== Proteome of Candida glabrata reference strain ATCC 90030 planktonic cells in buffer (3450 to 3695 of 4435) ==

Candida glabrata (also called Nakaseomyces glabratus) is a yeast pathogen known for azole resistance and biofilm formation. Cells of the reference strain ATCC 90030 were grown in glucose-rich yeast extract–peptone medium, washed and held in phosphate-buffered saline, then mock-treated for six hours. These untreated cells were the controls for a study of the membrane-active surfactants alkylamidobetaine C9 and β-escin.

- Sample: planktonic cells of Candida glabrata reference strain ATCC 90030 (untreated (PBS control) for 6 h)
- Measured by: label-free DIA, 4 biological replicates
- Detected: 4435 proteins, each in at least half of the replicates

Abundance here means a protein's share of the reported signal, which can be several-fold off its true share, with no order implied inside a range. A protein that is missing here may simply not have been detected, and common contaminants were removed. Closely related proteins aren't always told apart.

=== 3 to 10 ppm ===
AAT1 (Aspartate aminotransferase) [Q6FMF0]; AFT1 (AFT1) [Q6FS49]; AIM4 (Altered inheritance of mitochondria protein 4) [Q6FJL9]; AIM6 (Altered inheritance of mitochondria protein 6) [Q6FWH9]; ALG2 (Alpha-1,3/1,6-mannosyltransferase ALG2) [Q6FJJ9]; ATG11 (Autophagy-related protein 11) [Q6FRH2]; ATG15 (Putative lipase ATG15) [Q6FPI6]; BUD32 (EKC/KEOPS complex subunit BUD32) [Q6FTW0]; CAGL0A03080g (Complex 1 LYR protein domain-containing protein) [Q6FYB4]; CAGL0A03190g (Uncharacterized protein) [Q6FYA9].
CAGL0A03498g (DNA mismatch repair protein S5 domain-containing protein) [Q6FY73]; CAGL0B00528g (Laminarase-resistance protein LRE1) [Q6FX61]; CAGL0B01144g (Vacuolar protein sorting-associated protein VTA1) [Q6FX77]; CAGL0B01771g (DNA replication fork-blocking protein FOB1) [Q6FXD6]; CAGL0B03855g (Signal peptidase complex subunit 1) [B4UMX8]; CAGL0B04301g (Serine/threonine-protein kinase YPK3) [Q6FXN8]; CAGL0C02167g (Outer spore wall protein 7) [Q6FWX4]; CAGL0C04895g (Myotubularin phosphatase domain-containing protein) [Q6FWK8]; CAGL0C05071g (Hydroxymethylpyrimidine/phosphomethylpyrimidine kinase THI20) [Q6FWK0]; CAGL0C05269g (Inositol polyphosphate-related phosphatase domain-containing protein) [Q6FWJ1].
CAGL0D02134g (Mitochondrial inner membrane i-AAA protease supercomplex subunit MGR3) [Q6FW87]; CAGL0D02640g (Candida glabrata strain CBS138 chromosome D complete sequence) [Q6FW63]; CAGL0D03080g (Uncharacterized protein) [Q6FW44]; CAGL0D04246g (Vacuolar protein sorting-associated protein 20) [Q6FVZ4]; CAGL0D05786g (histone acetyltransferase) [Q6FVT3]; CAGL0E00429g (Cell division control protein 50) [Q6FVN8]; CAGL0E02387g (Coenzyme Q-binding protein COQ10 START domain-containing protein) [Q6FVF1]; CAGL0E04488g (Protein AHC1) [Q6FV61]; CAGL0E05434g (Zn(2)-C6 fungal-type domain-containing protein) [Q6FV19]; CAGL0F00715g (Protein MAK16) [Q6FUT9].
CAGL0F01177g (Uncharacterized protein) [Q6FUR9]; CAGL0F01617g (Late endosome and vacuole interface protein 10) [Q6FUQ2]; CAGL0F01925g (Fcf2 pre-rRNA processing C-terminal domain-containing protein) [Q6FUN8]; CAGL0F02475g (SURP motif domain-containing protein) [Q6FUL7]; CAGL0F02959g (DNA polymerase eta) [Q6FUJ5]; CAGL0F03047g (Association with the SNF1 complex (ASC) domain-containing protein) [Q6FUJ2]; CAGL0F05379g (Nonsense-mediated mRNA decay factor) [Q6FU90]; CAGL0F05533g (Cytochrome B translational activator protein CBS2) [Q6FU83]; CAGL0F05687g (Uncharacterized protein) [Q6FU76]; CAGL0F06655g (Uncharacterized protein) [Q6FU37].
CAGL0F06787g (Anaphase-promoting complex subunit MND2) [Q6FU31]; CAGL0F08701g (Pre-mRNA-splicing factor 18) [Q6FTU7]; CAGL0F09053g (alpha-1,2-Mannosidase) [Q6FTT3]; CAGL0G00330g (Pre-mRNA-splicing factor CWC22) [Q6FTR5]; CAGL0G00748g (tRNA-splicing endonuclease subunit Sen34) [Q6FTP9]; CAGL0G01760g (Conserved oligomeric Golgi complex subunit 4) [Q6FTK7]; CAGL0G02299g (RNA helicase) [Q6FTI2]; CAGL0G02321g (Peptidase M48 domain-containing protein) [Q6FTI1]; CAGL0G02541g (PIN domain-containing protein) [Q6FTH1]; CAGL0G03201g (Flavin reductase like domain-containing protein) [Q6FTE2].
CAGL0G04719g (phosphoinositide 5-phosphatase) [Q6FT79]; CAGL0G05720g (non-specific serine/threonine protein kinase) [Q6FT34]; CAGL0G06314g (Uncharacterized protein) [Q6FT08]; CAGL0G07040g (Dolichyl-diphosphooligosaccharide--protein glycosyltransferase subunit OST6) [Q6FSX7]; CAGL0G07293g (Ubiquitin-like domain-containing protein) [Q6FSW6]; CAGL0G08844g (Zn(2)-C6 fungal-type domain-containing protein) [Q6FSP7]; CAGL0G09823g (Geranylgeranyl transferase type-2 subunit beta) [Q6FSK7]; CAGL0H00979g (non-specific serine/threonine protein kinase) [Q6FSF2]; CAGL0H01023g (Ribonuclease H2 subunit B) [Q6FSF0]; CAGL0H01177g (Phosphatidic acid phosphatase type 2/haloperoxidase domain-containing protein) [Q6FSE5].
CAGL0H01551g (Pantothenate kinase CAB1) [Q6FSC8]; CAGL0H01683g (Zn(2)-C6 fungal-type domain-containing protein) [Q6FSC2]; CAGL0H02211g (RRM domain-containing protein) [Q6FSA3]; CAGL0H02475g (Protein PET111, mitochondrial) [Q6FS91]; CAGL0H02491g (Cytochrome c oxidase subunit 7) [B4UN07]; CAGL0H03223g (Glycerol uptake protein 1) [Q6FS61]; CAGL0H04345g (Trafficking protein particle complex subunit) [Q6FS10]; CAGL0H05885g (Metallo-beta-lactamase domain-containing protein) [Q6FRU2]; CAGL0H06611g (PIN domain-containing protein) [Q6FRR1]; CAGL0H08217g (Nucleoporin Nup159/Nup146 N-terminal domain-containing protein) [Q6FRI8].
CAGL0H08998g (PHO85 cyclin-8) [Q6FRF4]; CAGL0I00418g (Acyl-CoA desaturase) [Q6FR73]; CAGL0I00990g (FAD-binding FR-type domain-containing protein) [Q6FR47]; CAGL0I01606g (Nucleolar 27S pre-rRNA processing Urb2/Npa2 C-terminal domain-containing protein) [Q6FR21]; CAGL0I01628g (CBS domain-containing protein) [Q6FR20]; CAGL0I02948g (Sec20 C-terminal domain-containing protein) [Q6FQW5]; CAGL0I03850g (Protein SCM3) [Q6FQS8]; CAGL0I04004g (Uncharacterized protein) [Q6FQS1]; CAGL0I05610g (Uncharacterized protein) [Q6FQK1]; CAGL0I06358g (LAA1-like C-terminal TPR repeats domain-containing protein) [Q6FQG7].
CAGL0I07315g (Uncharacterized protein) [Q6FQC6]; CAGL0I09416g (Target of rapamycin complex 2 subunit BIT2) [Q6FQ38]; CAGL0I10296g (Vacuolar protein sorting-associated protein 62) [Q6FQ07]; CAGL0J01089g (HORMA domain-containing protein) [Q6FPT5]; CAGL0J01111g (Vacuolar protein sorting-associated protein 53) [Q6FPT4]; CAGL0J01661g (Mitochondrial carrier) [Q6FPR3]; CAGL0J02376g (Protein FAF1) [Q6FPN6]; CAGL0J02486g (RING-type E3 ubiquitin transferase) [Q6FPN1]; CAGL0J03245g (Protein transport protein YOS1) [B4UN27]; CAGL0J03872g (non-specific serine/threonine protein kinase) [Q6FPH1].
CAGL0J04488g (Vacuolar protein-sorting-associated protein 36) [Q6FPE3]; CAGL0J05522g (EF-hand domain-containing protein) [Q6FP99]; CAGL0J05918g (Protein NSG2) [Q6FP81]; CAGL0J07942g (Protein SIP3) [Q6FNZ1]; CAGL0J09636g (mRNA export factor GLE1) [Q6FNR6]; CAGL0J09702g (Activator of C kinase protein 1) [Q6FNR3]; CAGL0J10076g (Vacuolar membrane protein CAGL0J10076g) [Q6FNP6]; CAGL0J10538g (YMC020W-like alpha/beta hydrolase domain-containing protein) [Q6FNM4]; CAGL0J11528g (Uncharacterized protein) [Q6FNI0]; CAGL0K01661g (non-specific serine/threonine protein kinase) [Q6FN97].
CAGL0K02519g (Uncharacterized protein) [Q6FN59]; CAGL0K03201g (4a-hydroxytetrahydrobiopterin dehydratase) [Q6FN30]; CAGL0K04939g (Calcineurin-like phosphoesterase domain-containing protein) [Q6FMV3]; CAGL0K04983g (UBZ4-type domain-containing protein) [Q6FMV1]; CAGL0K07161g (CBS domain-containing protein) [Q6FMK9]; CAGL0K07337g (30 kDa heat shock protein) [Q6FMK3]; CAGL0K08492g (Intramembrane protease) [Q6FMF4]; CAGL0K10076g (Vacuolar protein sorting-associated protein 41) [Q6FM87]; CAGL0K10956g (Cytochrome c oxidase assembly protein COX14) [Q6FM52]; CAGL0K11550g (Protein kinase domain-containing protein) [Q6FM26].
CAGL0K11902g (Zn(2)-C6 fungal-type domain-containing protein) [Q6FM11]; CAGL0K12870g (Protein FMP32, mitochondrial) [Q6FLW8]; CAGL0L00715g (Phospholipid-transporting ATPase) [Q6FLT9]; CAGL0L01705g (DUF4484 domain-containing protein) [Q6FLQ0]; CAGL0L02079g (Tricarboxylate transport protein) [Q6FLN4]; CAGL0L02607g (Uncharacterized protein) [Q6FLL0]; CAGL0L03762g (Uncharacterized protein) [Q6FLF7]; CAGL0L04400g (Zn(2)-C6 fungal-type domain-containing protein) [Q6FLC8]; CAGL0L04884g (Conserved oligomeric Golgi complex subunit 2 C-terminal domain-containing protein) [Q6FLA6]; CAGL0L05060g (Uncharacterized protein) [Q6FLA0].
CAGL0L05346g (Mitochondrial resolvase Ydc2 catalytic domain-containing protein) [Q6FL87]; CAGL0L05588g (CN hydrolase domain-containing protein) [Q6FL76]; CAGL0L08646g (Ubiquitin-like protease family profile domain-containing protein) [Q6FKU2]; CAGL0L08954g (NEDD8-activating enzyme E1 regulatory subunit) [Q6FKS9]; CAGL0L09185g (Aminopeptidase P N-terminal domain-containing protein) [Q6FKR9]; CAGL0L09251g (Uncharacterized protein) [Q6FKR6]; CAGL0L09603g (Kinetochore protein mis13) [Q6FKQ5]; CAGL0L09669g (Nucleolar pre-ribosomal-associated protein 1) [Q6FKQ2]; CAGL0L11308g (Endoplasmic reticulum-Golgi intermediate compartment protein) [Q6FKI4]; CAGL0L12034g (ATP-dependent RNA helicase ECM32) [Q6FKF3].
CAGL0L12298g (Securin) [Q6FKE1]; CAGL0M00440g (Uncharacterized protein) [Q6FK80]; CAGL0M02079g (Bud emergence protein 4) [Q6FK08]; CAGL0M03245g (2-hydroxyacyl-CoA lyase) [Q6FJV6]; CAGL0M03267g (SP-RING-type domain-containing protein) [Q6FJV5]; CAGL0M03487g (DNA-directed RNA polymerase III subunit RPC6) [Q6FJU6]; CAGL0M03927g (Protein STB1) [Q6FJS7]; CAGL0M05885g (Protein LAS1) [Q6FJJ2]; CAGL0M06039g (Uncharacterized protein) [Q6FJI5]; CAGL0M06193g (Uncharacterized protein) [Q6FJH8].
CAGL0M07546g (TrmE-type G domain-containing protein) [Q6FJB8]; CAGL0M08976g (Uncharacterized protein) [Q6FJ58]; CAGL0M11308g (Cation-transporting ATPase) [Q6FIW2]; CAGL0M13233g (Manganese resistance protein MNR2) [Q6FIM5]; DBP6 (ATP-dependent RNA helicase DBP6) [Q6FST5]; DBP8 (ATP-dependent RNA helicase DBP8) [Q6FQZ0]; DUG3 (Glutamine amidotransferase type-2 domain-containing protein) [Q6FNI2]; DUO1 (DASH complex subunit DUO1) [Q6FU23]; FLO8 (Uncharacterized protein) [Q6FTD2]; GSH1 (Glutamate--cysteine ligase) [Q6FLG3].
HIR1 (Protein HIR1) [Q6FVD3]; HOT1 (High-osmolarity-induced transcription protein 1) [Q6FRG0]; INO4 (BHLH domain-containing protein) [Q6FQC5]; LDB17 (SPIN90/Ldb17 leucine-rich domain-containing protein) [Q6FQT5]; LOS1 (Exportin-T) [Q6FNE9]; MKK1 (mitogen-activated protein kinase kinase) [Q6FPH3]; NCS2 (Cytoplasmic tRNA 2-thiolation protein 2) [Q6FLE5]; NUR1 (Nuclear rim protein 1) [Q6FL09]; NUT1 (Mediator of RNA polymerase II transcription subunit 5) [Q6FV36]; PEX15 (PEX15) [Q6FUT0].
PEX25 (Peroxisomal membrane protein PEX25) [Q6FPY2]; PFS2 (Polyadenylation factor subunit 2) [Q6FJS0]; PPE1 (Protein phosphatase methylesterase 1) [Q6FNL6]; PPM2 (tRNA wybutosine-synthesizing protein 4) [Q6FXA5]; PRP28 (Pre-mRNA-splicing ATP-dependent RNA helicase PRP28) [Q6FM43]; PRP46 (Pre-mRNA-splicing factor PRP46) [Q6FJZ9]; PUP1 (PDR1 up-regulated protein 1) [Q6FIN8]; PWP6 (PA14 domain-containing protein) [Q6FII8]; RAD18 (Postreplication repair E3 ubiquitin-protein ligase RAD18) [Q6FPI4]; RIM13 (Calpain-like protease palB/RIM13) [Q6FJ28].
SIR2 (NAD-dependent histone deacetylase SIR2) [Q6FWI7]; SLU7 (Pre-mRNA-splicing factor SLU7) [Q6FRY5]; SSN3 (Serine/threonine-protein kinase SSN3) [Q6FKC6]; TEC1 (TEA domain-containing protein) [Q6FK25]; THI3 (Thiamine pyrophosphate-dependent 2-oxo-acid decarboxylase) [Q6FL20]; TSC10 (3-ketodihydrosphingosine reductase TSC10) [Q6FQ42]; TVP23 (Golgi apparatus membrane protein TVP23) [Q6FM91]; VPS30 (Vacuolar protein sorting-associated protein 30) [Q6FP39]; YEY2 (Aminotransferase class I/classII large domain-containing protein) [Q6FQF8]; YJU2 (Splicing factor YJU2) [Q6FTZ8].
YKU80 (ATP-dependent DNA helicase II subunit 2) [Q6FN20].

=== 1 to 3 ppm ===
ARG81 (Zn(2)-C6 fungal-type domain-containing protein) [Q6FRP9]; ATG3 (Autophagy-related protein 3) [Q6FQJ2]; BCK1 (Protein kinase domain-containing protein) [Q6FLG8]; CAGL0A01001g (Uncharacterized protein) [Q6FXW8]; CAGL0A01089g (Uncharacterized protein) [Q6FXW4]; CAGL0C01287g (Mitochondrial outer membrane protein porin 2) [Q6FX14]; CAGL0D02018g (DASH complex subunit HSK3) [B4UMY7]; CAGL0D02288g (Leucine-rich repeat-containing protein SOG2) [Q6FW80]; CAGL0E00759g (Kinase) [Q6FVM3]; CAGL0E01155g (Uncharacterized protein) [Q6FVK6]; CAGL0E03542g (Protein SPA2) [Q6FVA3]; CAGL0E04268g (Uncharacterized protein) [Q6FV71]; CAGL0F01573g (Pentatricopeptide repeat-containing protein PET309, mitochondrial) [Q6FUQ4]; CAGL0F01661g (25S rRNA (Uridine(2843)-N(3))-methyltransferase) [Q6FUQ0]; CAGL0F03267g (VASt domain-containing protein) [Q6FUI2]; CAGL0F05775g (Something about silencing protein 4 domain-containing protein) [Q6FU72]; CAGL0F07821g (HECT-type E3 ubiquitin transferase) [Q6FTY6]; CAGL0G01474g (Protein BOP3) [Q6FTL8]; CAGL0G02783g (CS domain-containing protein) [Q6FTG0]; CAGL0G07337g (Sodium/hydrogen exchanger) [Q6FSW4]; CAGL0H03113g (Uncharacterized protein) [Q6FS66]; CAGL0H04499g (J domain-containing protein) [Q6FS04]; CAGL0H05423g (Uncharacterized protein) [Q6FRW2].
CAGL0H08393g (Amino acid permease/ SLC12A domain-containing protein) [Q6FRI0]; CAGL0H08459g (Protein THEM6) [Q6FRH7]; CAGL0I01694g (DNA helicase) [Q6FR17]; CAGL0I04422g (non-specific serine/threonine protein kinase) [Q6FQQ3]; CAGL0I04576g (Anaphase-promoting complex subunit 11) [Q6FQP6]; CAGL0I07623g (DNA 3'-5' helicase) [Q6FQB4]; CAGL0I07887g (Uncharacterized protein) [Q6FQA2]; CAGL0I08371g (Origin recognition complex subunit 4) [Q6FQ82]; CAGL0J00825g (Rab-GAP TBC domain-containing protein) [Q6FPU6]; CAGL0J01221g (G domain-containing protein) [Q6FPT0]; CAGL0J04906g (Uncharacterized protein) [Q6FPC5]; CAGL0J06754g (CTD kinase subunit gamma Ctk3 C-terminal domain-containing protein) [Q6FP45]; CAGL0J07414g (Elongin-A) [Q6FP15]; CAGL0J09460g (CCHC-type domain-containing protein) [Q6FNS4]; CAGL0J10318g (Uncharacterized protein) [Q6FNN4]; CAGL0J10868g (Hydroxyacyl-thioester dehydratase type 2, mitochondrial) [Q6FNL0]; CAGL0K01441g (U1-type domain-containing protein) [Q6FNA7]; CAGL0K02013g (UBR-type domain-containing protein) [Q6FN81]; CAGL0K02365g (Mitochondrial aspartate-glutamate transporter AGC1) [Q6FN66]; CAGL0K04631g (C2H2-type domain-containing protein) [Q6FMW7]; CAGL0K08250g (Mitochondrial RNA-splicing protein MRS4) [Q6FMG4]; CAGL0K10824g (DUF2415 domain-containing protein) [Q6FM58]; CAGL0L01155g (Uncharacterized protein) [Q6FLS1].
CAGL0L03355g (Uncharacterized protein) [Q6FLH6]; CAGL0L04488g (Transcriptional protein SWT1) [Q6FLC4]; CAGL0L07766g (Ammonia transport outward protein 2) [Q6FKX9]; CAGL0L08404g (WW domain-containing protein) [Q6FKV2]; CAGL0M03839g (Bax inhibitor 1) [Q6FJT1]; CAGL0M04653g (Uncharacterized protein) [Q6FJP4]; CAGL0M06457g (GDT1 family protein) [Q6FJG6]; CAGL0M13607g (Uncharacterized protein) [Q6FIK9]; COS111 (F-box protein COS111) [Q6FJL1]; GAP1 (Amino acid permease/ SLC12A domain-containing protein) [Q6FLI0]; GPI10 (GPI mannosyltransferase 3) [Q6FTY5]; GRC3 (Polynucleotide 5'-hydroxyl-kinase GRC3) [Q6FW56]; INO80 (Chromatin-remodeling ATPase INO80) [Q6FV37]; MET3 (Sulfate adenylyltransferase) [Q6FXQ8]; MMM1 (Maintenance of mitochondrial morphology protein 1) [Q6FVT7]; PEX6 (Peroxisomal ATPase PEX6) [Q6FW67]; PXA1 (Peroxisomal long-chain fatty acid import protein 2) [Q6FJZ4]; TEM1 (Protein TEM1) [Q6FKI7]; YPT35 (Endosomal/vacuolar adapter protein YPT35) [Q6FR40].